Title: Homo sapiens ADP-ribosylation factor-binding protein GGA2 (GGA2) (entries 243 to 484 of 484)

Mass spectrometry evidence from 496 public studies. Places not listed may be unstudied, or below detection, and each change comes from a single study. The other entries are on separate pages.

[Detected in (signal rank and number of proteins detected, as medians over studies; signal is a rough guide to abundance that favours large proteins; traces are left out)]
Caco-2 cells (Homo sapiens with Severe acute respiratory syndrome coronavirus 2)  #3600 of 5200 (1 study)
U-87 MG cells  #4400 of 7900 (2 studies, 4000 to 4900)
SK-MEL-147 cells  #4500 of 8000 (1 study)
T-REx-293 cells  #4200 of 7100 (2 studies, 3000 to 5400)
MIA PaCa-2 cells  #4200 of 7000 (3 studies, 2500 to 5500)
AsPC-1 cells  #4100 of 6700 (1 study)
transplanted colon organoids  #4100 of 6700 (1 study)
NCI-H1975 cells  #4500 of 7900 (1 study)
MFM223 and MDA-MB-231 cells  #4200 of 6900 (1 study)
induced neurons  #4600 of 8100 (2 studies, 4400 to 4800)
PC-3 cells  #4400 of 7500 (4 studies, 3600 to 5200)
dermal fibroblasts  #4400 of 7500 (2 studies, 4200 to 4600)
LPS141 cells  #4200 of 6600 (1 study)
SNU-423 cells  #4200 of 6600 (1 study)
testis  #3900 of 5700 (1 study)
Flp-In T-REx 293 cells  #4700 of 8300 (1 study)
midbrain organoids  #4100 of 6300 (1 study)
ovarian clear cell carcinoma cells  #4000 of 6100 (1 study)
MDA-MB-231-LM2 cells  #3800 of 5600 (1 study)
HT-1080 cells  #4800 of 8500 (2 studies, 4200 to 5300)
prefrontal cortex  #4800 of 8500 (1 study)
HUVEC  #4900 of 8900 (2 studies, 4300 to 5400)
UT-7 cells  #4000 of 5900 (1 study)
gastric cancer cell lines  #4500 of 7500 (1 study)
leukemic stem/progenitor cells  #4600 of 7800 (1 study)
OV81.2 cells  #4500 of 7200 (1 study)
renal proximal tubular epithelial cells (Homo sapiens with BK polyomavirus)  #4600 of 7500 (1 study)
BLM cells  #4600 of 7700 (1 study)
EGI-1 cells  #4000 of 5800 (1 study)
QBI-293 cells  #4400 of 7000 (1 study)
TEX cells  #4400 of 6800 (1 study)
A375 cells  #4800 of 8100 (3 studies, 4300 to 5300)
Calu-3 cells (Homo sapiens with Severe acute respiratory syndrome coronavirus 2)  #4600 of 7500 (2 studies, 4600 to 4700)
H1299 cells  #4600 of 7500 (2 studies, 4400 to 4900)
RCC4 cells  #4300 of 6300 (1 study)
glioblastoma cells  #5000 of 8700 (2 studies)
choroid plexus organoids  #4300 of 6300 (1 study)
TT cells  #4800 of 8100 (1 study)
Huh7 cells (Homo sapiens with SARS coronavirus)  #4300 of 6500 (1 study)
LM2 cells  #4700 of 7400 (1 study)
NCI-H1568 cells  #4600 of 7200 (1 study)
renal proximal tubular epithelial cells  #4700 of 7500 (1 study)
iPSC-derived dopaminergic neurons  #5100 of 8800 (1 study)
glioma stem cells  #5100 of 8500 (2 studies, 4800 to 5400)
TIG-3 cells  #4500 of 6700 (1 study)
blood outgrowth endothelial cells  #5000 of 8300 (1 study)
Hep3B2.1-7 cells  #4500 of 6600 (1 study)
cardiac organoids  #4500 of 6600 (1 study)
cerebral organoids  #4800 of 7500 (3 studies, 4200 to 5300)
urothelial cells (Homo sapiens with BK polyomavirus)  #4900 of 7500 (1 study)
endothelial colony forming cells  #5100 of 8300 (1 study)
CD34+ hematopoietic stem/progenitor cells  #4700 of 7000 (1 study)
SU.86.86 cells  #5100 of 7900 (1 study)
MelJuSo cells  #4700 of 6700 (1 study)
cardiac endothelial cells  #5200 of 8400 (1 study)
placenta barrier model  #4900 of 7200 (1 study)
NCI-H660 cells  #5600 of 9500 (1 study)
cholangiocytes  #5100 of 7500 (1 study)
kidney endothelial cells  #5400 of 8500 (1 study)
medulloblastoma  #5400 of 8200 (1 study)
liver endothelial cells  #5400 of 8400 (1 study)
1BR3-hTERT cells  #5100 of 7400 (1 study)
medulloblastoma tumor  #5400 of 8300 (1 study)
293T cells (Homo sapiens with Severe acute respiratory syndrome coronavirus 2)  #5200 of 7600 (1 study)
293T cells  #5200 of 7600 (1 study)
IMR-90 cells  #5200 of 7500 (1 study)
lung endothelial cells  #5600 of 8500 (1 study)
brain endothelial cells  #5600 of 8500 (1 study)
mobilized peripheral blood CD34+ cells  #5500 of 8300 (1 study)
urothelial cells  #5300 of 7500 (1 study)
aortic endothelial cells  #5700 of 8600 (1 study)
BT-20 cells  #5500 of 8100 (1 study)

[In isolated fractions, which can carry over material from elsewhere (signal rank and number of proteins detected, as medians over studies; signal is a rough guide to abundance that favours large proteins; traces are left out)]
HEK293T cells, lysosomes  #300 of 2700 (1 study)
retinal pigment epithelium, mitochondria-enriched fraction  #1200 of 4100 (1 study)

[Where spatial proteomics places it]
cytosol (UniProt gives Golgi and endosome membrane)  NCI-H2009 cells, SGBS adipocytes, THP-1 cells, A549 cells
cytosol, including cytoskeleton (UniProt gives Golgi and endosome membrane)  HCC827 cells, MCF7 cells, NCI-H322 cells

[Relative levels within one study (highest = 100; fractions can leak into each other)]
MDA-MB-453 cells 100, BT-549 cells 71, HCC1599 cells 67, HCC1937 cells 64, down to HCC2157 cells 53
induced pluripotent stem cells 100, HT-29 cells 79, RKO cells 50
embryoid bodies 100, embryonic stem cells 71, foreskin fibroblasts 50
MM1 cells 100, ML-2 cells 96, THP-1 cells 61, MM6 cells 60, down to RS4;11 cells 11
SK-MEL-3 cells 100, SK-MEL-1 cells 93, SH-4 cells 80, G-361 cells 70, down to RPMI-7951 cells 18
MN-60 cells 100, COG-LL-356h cells 55, 380 cells 53, COG-LL-355h cells 51, down to MOLT-14 cells 16
KYSE-270 cells 100, TT cells 68, SU.86.86 cells 53, COR-L24 cells 29
HLE cells 100, HepG2 cells 90, HLF cells 85, Hep3B cells 70, down to PLC/PRF/5 cells 12
MCF7 cells 100, SK-MEL-2 cells 78, A431 cells 75, NCI-H2030 cells 62, down to BLM cells 42
HLE cells 100, HepG2 cells 90, HLF cells 84, PH5CH-LTm cells 83, down to PLC/PRF/5 cells 12
NOMO-1 cells 100, MOLM-16 cells 46, K562 cells 42

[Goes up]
adrenocortical tumour vs normal adrenal tissue — adrenal gland tissue from children — 2-fold (n=32)
embryoid body differentiation vs undifferentiated stem cells — embryoid bodies differentiated from human H9 embryonic stem cells vs human H9 embryonic stem cells — 1.4-fold (n=3)
MG132 vs untreated, in wild type — cytosolic fraction of human HEK293 cells — 1.6-fold (n=3)
MLN4924 vs DMSO in complete medium — human HEK293T cells — 1.5-fold (n=4)
MG132 vs DMSO in cysteine-free medium — human HEK293T cells — 1.9-fold (n=4)
MLN4924 vs DMSO in cysteine-free medium — human HEK293T cells — 2.3-fold (n=4)
MG132 (from 2 h after infection) vs no MG132, in vaccinia virus infection at 12 h — human HFFF-TERT fibroblasts — 1.3-fold (n=3)
Torin2 (24 h) vs DMSO — human HMC3 microglial cells — 1.6-fold (n=3)
day 2 vs day 0 of neuronal differentiation — H9 human embryonic stem cells differentiating into induced neurons by NGN2 induction — 1.4-fold (n=2)
iPSC 201B7 vs parental dermal fibroblasts — human induced pluripotent stem cells 201B7 vs human dermal fibroblasts HDF1388 in culture — 1.8-fold (n=3)
pitavastatin plus GGPP vs pitavastatin alone, in BRAF-inhibitor resistant cells — human K029A melanoma cells — 1.3-fold (n=3)
MYLIP knockdown vs non-targeting control — lysosomes isolated by Lyso-IP from human K562 CRISPRi cells (total lysosomal extract) — 1.5-fold (n=3)
ATP6V1E1 knockdown vs non-targeting control — lysosomes isolated by Lyso-IP from human K562 CRISPRi cells (total lysosomal extract) — 1.7-fold (n=3)
differentiation day 3 (72 h) vs proliferating myoblasts (day -1) — immortalized human KM155C25 skeletal muscle satellite cells — 1.4-fold (n=3)
differentiation day 4 (96 h) vs proliferating myoblasts (day -1) — immortalized human KM155C25 skeletal muscle satellite cells — 1.6-fold (n=3)
PMA vs untreated — human MO3.13 oligodendroglial cell line — 1.6-fold (n=3)
day 10 vs day 1 of differentiation, with IGF1 — primary human myotubes differentiated in culture from skeletal muscle myoblasts in serum-free medium — 2.8-fold (n=4)
ONECUT2 induction with doxycycline vs uninduced — human NCI-H510 small cell lung cancer cells with doxycycline-inducible ONECUT2 — 1.5-fold (n=4)
sotorasib plus JWJ-01-306 vs sotorasib alone (5 days) — human pancreatic ductal adenocarcinoma cells — 1.5-fold (n=3)
5 uM brequinar (24 h) vs DMSO — human PaTu-8902 pancreatic cancer cells — 1.5-fold (n=3)
4 days vs 0 min of differentiation — human pluripotent stem cells differentiating into cerebral organoids — 1.4-fold (n=4)
8 days vs 0 min of differentiation — human pluripotent stem cells differentiating into cerebral organoids — 1.3-fold (n=4)

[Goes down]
BRAF-inhibitor-resistant A375R vs parental A375, both DMSO-treated — BRAF-inhibitor-resistant human A375R melanoma cells selected with PLX4032 vs human A375 melanoma cells — 1.9-fold (n=4)
PR8 wild-type influenza A virus infection vs mock — human A549 cells — quantified only in mock (n=6)
3D culture vs 2D adherent culture, control shGFP cells — human A673 Ewing sarcoma cells — 1.4-fold (n=3)
EBV infection (2 days) vs uninfected — primary B cells isolated from human peripheral blood and cultured — 2.5-fold (n=3)
EBV infection (4 days) vs uninfected — primary B cells isolated from human peripheral blood and cultured — 1.8-fold (n=3)
EBV infection (7 days) vs uninfected — primary B cells isolated from human peripheral blood and cultured — 1.8-fold (n=3)
EBV infection (14 days) vs uninfected — primary B cells isolated from human peripheral blood and cultured — 2-fold (n=3)
EBV infection (28 days) vs uninfected — primary B cells isolated from human peripheral blood and cultured — 2.1-fold (n=3)
prototypic OROV BeAn infection vs mock — brain organoids derived from human induced pluripotent stem cells — quantified only in Mock (n=3)
24 h after BCR stimulation vs before stimulation — primary chronic lymphocytic leukemia B cells from peripheral blood of patients, cultured ex vivo — 1.6-fold (n=6)
interferon gamma (600 ng/ml, 48 h) vs DMSO vehicle control — colorectal cancer patient-derived organoid cells expanded in culture — 2-fold (n=3)
cortical organoids (IDMA medium) vs undifferentiated iPSCs — 10-week cortical organoids differentiated from human induced pluripotent stem cells vs human induced pluripotent stem cells (UCLiOO017-A-1 line) — 15-fold (n=3)
cortical organoids (BrainPhys medium) vs undifferentiated iPSCs — 10-week cortical organoids differentiated from human induced pluripotent stem cells vs human induced pluripotent stem cells (UCLiOO017-A-1 line) — 24-fold (n=3)
covalent PIN1 inhibitor CL41 vs DMSO — cultured human cells — 1.4-fold (n=2)
cysteine vs untreated — human cultured cells — 2.1-fold (n=3)
60 days of differentiation vs undifferentiated stem cells — human neocortex-derived neuroepithelial stem cell cultures — 1.7-fold (n=3)
90 days of differentiation vs undifferentiated stem cells — human neocortex-derived neuroepithelial stem cell cultures — 2-fold (n=3)
120 days of differentiation vs undifferentiated stem cells — human neocortex-derived neuroepithelial stem cell cultures — 2.3-fold (n=2)
menadione vs untreated — human DU145 prostate cancer cells — 1.7-fold (n=4)
neoplastic parenchyma vs histologically healthy acinar parenchyma — microdissected parenchymal regions of pancreas from pancreatic ductal adenocarcinoma patients — 1.7-fold (n=9)
HSV-1 infection 36 h vs 0 h — human gingival fibroblasts cultured in vitro — 1.7-fold (n=3)
HSV-1 infection 48 h vs 0 h — human gingival fibroblasts cultured in vitro — 1.6-fold (n=3)
HSV-1 infection 72 h vs 0 h — human gingival fibroblasts cultured in vitro — 1.7-fold (n=3)
doxycycline induction of GFP-TDP-43 wild type vs uninduced — human HEK-293 cells with a doxycycline-inducible GFP-TDP-43 wild type transgene — 1.5-fold (n=4)
BI03058451 (1 µM, 24 h) vs DMSO — human HEK293 cells — 2-fold (n=3)
cycloheximide (100 µg/ml, 24 h) vs DMSO — human HEK293 cells — 1.8-fold (n=3)
CC-885 (1 µM, 24 h) vs DMSO — human HEK293 cells — 1.9-fold (n=3)
hypoxia (1% O2, 1 week) vs normoxia (21% O2) — human HEK293 wild-type cells — 4-fold (n=3)
chronic heat stress 39 °C for 1 day vs 37 °C, Hsp90α knockout — human HEK293T cells — 1.5-fold (n=3)
PSTK knockout vs wild type — human HT-1080 cells — 1.7-fold (n=5)
PSTK knockout vs wild type, both treated with BSO — human HT-1080 cells — 1.8-fold (n=5)
PHD2 and GSTP1 double knockout vs control — human HT29 colorectal cancer cells — 1.8-fold (n=3)
ionizing radiation-induced senescence vs proliferating cells — human hTERT RPE-1 retinal pigment epithelial cells — 1.5-fold (n=4)
Ngn2-induced neurons (18 days) vs hiPSCs — human hiPSC-derived Ngn2-induced neurons vs human hiPSCs — 2.7-fold (n=2)
day 10 vs day 0 of neuronal differentiation — H9 human embryonic stem cells differentiating into induced neurons by NGN2 induction — 1.4-fold (n=2)
day 12 vs day 0 of neuronal differentiation — H9 human embryonic stem cells differentiating into induced neurons by NGN2 induction — 1.6-fold (n=2)
day 7 of neuronal induction vs undifferentiated iPSCs — human iPSC-derived cells carrying doxycycline-inducible NGN2, cultured feeder-free — 3.4-fold (n=3)
day 14 of neuronal induction vs undifferentiated iPSCs — human iPSC-derived cells carrying doxycycline-inducible NGN2, cultured feeder-free — 2.8-fold (n=3)
day 17 of differentiation vs day 0 — human induced pluripotent stem cells differentiated into keratinocytes in culture — 1.7-fold (n=5)
day 7 of neuronal differentiation vs undifferentiated iPSCs — human KOLF2.1J iPSCs differentiated into neurons in culture — 5-fold (n=5)
day 10 of neuronal differentiation vs undifferentiated iPSCs — human KOLF2.1J iPSCs differentiated into neurons in culture — 3.5-fold (n=5)
day 14 of neuronal differentiation vs undifferentiated iPSCs — human KOLF2.1J iPSCs differentiated into neurons in culture — 5-fold (n=5)
day 21 of neuronal differentiation vs undifferentiated iPSCs — human KOLF2.1J iPSCs differentiated into neurons in culture — 4.4-fold (n=5)
day 28 of neuronal differentiation vs undifferentiated iPSCs — human KOLF2.1J iPSCs differentiated into neurons in culture — 6.2-fold (n=5)
day 7 of differentiation vs day 0 iPSCs — human Ff-I01 iPSCs differentiated into hepatocyte-like cells in 2D culture — 2-fold (n=3)
day 9 of differentiation vs day 0 iPSCs — human Ff-I01 iPSCs differentiated into hepatocyte-like cells in 2D culture — 1.6-fold (n=3)
day 11 of differentiation vs day 0 iPSCs — human Ff-I01 iPSCs differentiated into hepatocyte-like cells in 2D culture — 1.5-fold (n=3)
day 21 of differentiation vs day 0 iPSCs — human Ff-I01 iPSCs differentiated into hepatocyte-like cells in 2D culture — 1.6-fold (n=3)
basal-out suspension culture vs Matrigel culture, both in differentiation medium for 6 days — human jejunal enteroids derived from adult stem cells — 5-fold (n=4)
apical-out suspension culture vs Matrigel culture, both in differentiation medium for 6 days — human jejunal enteroids derived from adult stem cells — 6.1-fold (n=4)
pitavastatin (24 h) vs DMSO, in BRAF-inhibitor resistant cells — human K029A melanoma cells — 1.4-fold (n=3)
chronic BRAF-inhibitor resistant vs parental, both DMSO-treated — human K029A melanoma cells — 2.8-fold (n=3)
pitavastatin (24 h) vs DMSO, in LacZ-expressing cells — chronically BRAF-inhibitor adapted human K029A melanoma cells — 1.4-fold (n=3)
PMA vs untreated, in SNORD91A-inactivated cells — human K562 cells with SNORD91A gene inactivated — 1.6-fold (n=4)
day 15 of differentiation vs day 0, wild type — human LUHMES cells differentiated towards neurons in culture — 2.7-fold (n=3)
classical Hodgkin lymphoma cells vs small lymphocytic lymphoma cells — laser-microdissected cells from FFPE lymph node tissue of a patient with composite lymphoma — 2.7-fold (n=4, technical repeats)
stimulation (anti-CD3/CD28, IL-12, IL-18, 18 h) vs IL-2 only — IL-2 expanded human MAIT cells isolated from blood and cultured — 1.5-fold (n=4)
doxycycline-induced CTTN knockdown vs uninduced — Mel-167 circulating melanoma tumor cell line with doxycycline-inducible CTTN shRNA — 1.9-fold (n=3)
doxycycline-induced EWSR1-FLI1 knockdown vs untreated — human MHH-ES-1 Ewing sarcoma cells with doxycycline-inducible EWSR1-FLI1 shRNA — 1.8-fold (n=3)
M1 polarization (LPS + IFN-gamma) vs M2 polarization (IL-4 + IL-13) — in vitro polarized macrophages derived from blood monocytes of healthy donors — 4.2-fold (n=3)
CAF-induced MDSC vs immature dendritic cells — monocyte-derived myeloid cells from healthy human blood donors — 1.9-fold (n=3)
wheldone (1 µM, 24 h) vs DMSO — human OV81.2 ovarian cancer cells — 1.6-fold (n=3)
PRLX-93936 (500 nM, 6 h) vs DMSO — human PANC-1 pancreatic cancer cells — 1.5-fold (n=2)
PRLX-93936 (500 nM, 10 h) vs DMSO — human PANC-1 pancreatic cancer cells — 2.2-fold (n=3)
5 uM brequinar (7 days) vs DMSO — human PaTu-8902 pancreatic cancer cells — 1.4-fold (n=3)
compound T (48 h) vs DMSO — human PC3 cells — 1.8-fold (n=3)
day 3 vs day 0 of neuronal induction, 2D culture — human ReNcell neural stem cells differentiated into neurons — 1.6-fold (n=2)
day 8 vs day 0 of neuronal induction, 2D culture — human ReNcell neural stem cells differentiated into neurons — 1.8-fold (n=2)
day 18 vs day 0 of neuronal induction, 2D culture — human ReNcell neural stem cells differentiated into neurons — 1.5-fold (n=2)
FT671 vs DMSO, undifferentiated — human SH-SY5Y neuroblastoma cells — 1.7-fold (n=3)
10-fold excess cysteine vs complete medium (24 h) — human SKBR3 cells — 1.7-fold (n=3)
CDS2 knockout vs control sgRNA — human SK-MEL-2 melanoma cells — 1.5-fold (n=4)
20 nm ammonium gold nanoparticles (15 µg/mL, 24 h) vs untreated — undifferentiated human THP-1 monocytic cells — 1.5-fold (n=3)
MVA infection (4 h) vs mock-infected (4 h) — PMA-differentiated human THP-1 macrophages — 1.5-fold (n=2)
MVA infection (12 h) vs mock-infected (12 h) — PMA-differentiated human THP-1 macrophages — 2.4-fold (n=2)
MVA infection with cytosine arabinoside (12 h) vs mock-infected (12 h) — PMA-differentiated human THP-1 macrophages — 2.6-fold (n=2)
heat-inactivated MVA (12 h) vs mock-infected (12 h) — PMA-differentiated human THP-1 macrophages — 1.4-fold (n=2)
LPS + IFNγ (48 h) vs PBS control — PMA-differentiated human THP-1 macrophages — 2.8-fold (n=4)
prostratin vs untreated — human U1 promonocytic cells latently infected with HIV-1 — 1.4-fold (n=3)
DON vs untreated — human U1 promonocytic cells latently infected with HIV-1 — 1.3-fold (n=3)
DON vs untreated — human U937 promonocytic cells — 1.4-fold (n=3)
DON plus prostratin vs untreated — human U937 promonocytic cells — 1.4-fold (n=3)
reconditioning with whole blood vs decellularized — tissue-engineered human veins — 1.4-fold (n=15)

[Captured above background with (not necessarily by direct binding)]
StcE E447D pull-down vs unenriched lysate — StcE E447D mucin pull-downs from human Capan-2 pancreatic cancer cell lysate vs human Capan-2 pancreatic cancer cell lysate — 120-fold (n=3)
Kir2.1 Δ314-315 mutant BioID vs transmembrane control BioID — BirA*-FLAG bait BioID streptavidin pull-downs from human Flp-In T-REx 293 cells — quantified only in Kir2.1 mutant (n=3)
HA-miniTurboID-DPP9 S730A pull-down vs cells without bait, both with thapsigargin — streptavidin pull-downs of biotinylated proteins from human HEK293 DPP9 knockout Flp-In T-REx cells — quantified only in mTB-DPP9 S730A bait (n=2)
anti-SSBP1 antibody vs control IgG — antibody-guided proximity-labeling pull-downs from human HEK293T cells — 5-fold (n=3)
anti-TOMM20 antibody vs control IgG — antibody-guided proximity-labeling pull-downs from human HEK293T cells — 6.6-fold (n=3)
TRMT112-BirA* pull-down vs BirA* alone — BioID streptavidin pull-downs from human HEK293T cells — 2.6-fold (n=5)
wild-type ZFP36L1-APEX2 pull-down vs GFP-APEX2 control — streptavidin pull-downs of APEX2-labelled proteins from human HEK293T cells expressing APEX2 fusion constructs — 2.1-fold (n=3)
wild-type SGTA-BioID2 vs Myc-BioID2 — streptavidin pull-downs of biotinylated proteins from SGTA-knockout human HepG2 cells expressing BioID2 fusions — 2.3-fold (n=3)
substrate-binding mutant SGTA-BioID2 vs Myc-BioID2 — streptavidin pull-downs of biotinylated proteins from SGTA-knockout human HepG2 cells expressing BioID2 fusions — 2.1-fold (n=3)

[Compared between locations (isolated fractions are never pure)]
immune-enriched vs tumor-enriched cellular neighborhood — archival FFPE triple-negative breast cancer tissue, laser-microdissected cellular neighborhoods — 1.5-fold higher (n=4)
nucleus vs cytosol, resting cells — Homo sapiens CD4+ T cells — 2.6-fold lower (n=3)
membrane/organelle fraction vs cytosol, resting cells — Homo sapiens CD4+ T cells — 2.1-fold lower (n=3)
foreskin fibroblasts vs H9 embryonic stem cells — Homo sapiens — 1.4-fold lower (n=3)
foreskin fibroblasts vs HS980 embryonic stem cells — Homo sapiens — 1.4-fold lower (n=3)
nuclear fraction vs cytoplasmic fraction — Homo sapiens HEK293F cells — 1.7-fold lower (n=4)
KURAMOCHI vs OVSAHO cells — Homo sapiens — 2.3-fold higher (n=6)
KURAMOCHI vs CAOV3 cells — Homo sapiens — 3.1-fold higher (n=6)
RKO cells vs iPSCs — Homo sapiens — 2-fold lower (n=3)

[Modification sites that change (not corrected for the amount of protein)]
S177 phosphorylation (Q9UJY4): 30 min anti-IgM stimulation vs unstimulated, both with DMSO solvent — human BL-2 Burkitt lymphoma cells — 3.8-fold higher (n=2)
S177 phosphorylation (Q9UJY4): 10% serum (10 min) vs untreated — human BT-474 cells — 23-fold higher (n=4)
S177 phosphorylation (Q9UJY4): 10% serum (10 min) vs untreated — human cardiac myocytes (HCM) in culture — 57-fold higher (n=4)
S177 phosphorylation (Q9UJY4): bFGF (50 ng/ml, 5 min) vs PBS, both with DMSO pretreatment — human D425 medulloblastoma cells — 3.2-fold higher (n=3)
S177 phosphorylation (Q9UJY4): bFGF (50 ng/ml, 5 min) vs PBS, both with Prostetin pretreatment — human D425 medulloblastoma cells — 4.1-fold higher (n=3)
S177 phosphorylation (Q9UJY4): 10% serum (10 min) vs untreated — human DLD-1 cells — 70-fold higher (n=4)
S177 phosphorylation (Q9UJY4): 10% serum (10 min) vs untreated — human HaCaT cells — 48-fold higher (n=4)
S177 phosphorylation (Q9UJY4): 10% serum (10 min) vs untreated — human HepG2 cells — 29-fold higher (n=4)
S177 phosphorylation (Q9UJY4): 10% serum (10 min) vs untreated — human ML-1 cells — 30-fold higher (n=4)
S177 phosphorylation (Q9UJY4): SCF (8 min) vs untreated — human skin-derived mast cells cultured from skin — quantified only in SCF 8 min (n=3)
S177 phosphorylation (Q9UJY4): SCF (30 min) vs untreated — human skin-derived mast cells cultured from skin — quantified only in SCF 30 min (n=3)
S177 phosphorylation (Q9UJY4): SCF (8 min) vs untreated — human skin-derived mast cells cultured from foreskin tissue — quantified only in SCF 8 min (n=3)
S177 phosphorylation (Q9UJY4): SCF (30 min) vs untreated — human skin-derived mast cells cultured from foreskin tissue — quantified only in SCF 30 min (n=3)
S177 phosphorylation (Q9UJY4): trametinib (1 µM, 2 h) vs DMSO — human WM239a melanoma cells stably expressing BRAF V600E — 15-fold lower (n=4)
S177 phosphorylation (Q9UJY4): 100 nM trametinib (2 h) vs DMSO — human WM239a melanoma cells stably transfected with empty vector — 7-fold lower (n=4)
S182 phosphorylation (Q9UJY4): 30 min anti-IgM stimulation vs unstimulated, both with DMSO solvent — human BL-2 Burkitt lymphoma cells — 2.2-fold higher (n=2)
S327 phosphorylation (Q9UJY4): 10% serum (10 min) vs untreated — human HaCaT cells — 4.1-fold higher (n=4)
S327 phosphorylation (Q9UJY4): 10% serum (10 min) vs untreated — human HepG2 cells — 2.6-fold higher (n=4)
S327 phosphorylation (Q9UJY4): 10% serum (10 min) vs untreated — human MIA PaCa-2 cells — 12-fold higher (n=4)
S327 phosphorylation (Q9UJY4): 10% serum (10 min) vs untreated — human ML-1 cells — 4.9-fold higher (n=4)
S327 phosphorylation (Q9UJY4): trametinib (1 µM, 2 h) vs DMSO — human WM239a melanoma cells stably expressing BRAF V600E — 6.5-fold lower (n=4)
S400 phosphorylation (Q9UJY4): 30 min anti-IgM stimulation vs unstimulated, both with DMSO solvent — human BL-2 Burkitt lymphoma cells — 2.1-fold higher (n=2)
S400 phosphorylation (Q9UJY4): 10% serum (10 min) vs untreated — human cardiac myocytes (HCM) in culture — 130-fold higher (n=4)
S400 phosphorylation (Q9UJY4): bFGF (50 ng/ml, 5 min) vs PBS, both with DMSO pretreatment — human D425 medulloblastoma cells — 2.3-fold higher (n=3)
S400 phosphorylation (Q9UJY4): bFGF (50 ng/ml, 5 min) vs PBS, both with Prostetin pretreatment — human D425 medulloblastoma cells — 2.4-fold higher (n=3)
S400 phosphorylation (Q9UJY4): 10% serum (10 min) vs untreated — human DLD-1 cells — 350-fold higher (n=4)
S400 phosphorylation (Q9UJY4): 10% serum (10 min) vs untreated — human HepG2 cells — 1100-fold higher (n=4)
S400 phosphorylation (Q9UJY4): 10% serum (10 min) vs untreated — human ML-1 cells — 110-fold higher (n=4)
S400 phosphorylation (Q9UJY4): trametinib (1 µM, 2 h) vs DMSO — human WM239a melanoma cells stably expressing BRAF V600E — 14-fold lower (n=4)
S73 phosphorylation (Q9UJY4): 30 min anti-IgM stimulation vs unstimulated, both with DMSO solvent — human BL-2 Burkitt lymphoma cells — 1.7-fold higher (n=2)
T403 phosphorylation (Q9UJY4): 10% serum (10 min) vs untreated — human DLD-1 cells — 11-fold lower (n=4)
Y269 tyrosine phosphorylation (Q9UJY4): CSK inhibitor (15 min) vs DMSO — human DOHH2 B-cell lymphoma cells — 1.8-fold higher (n=3)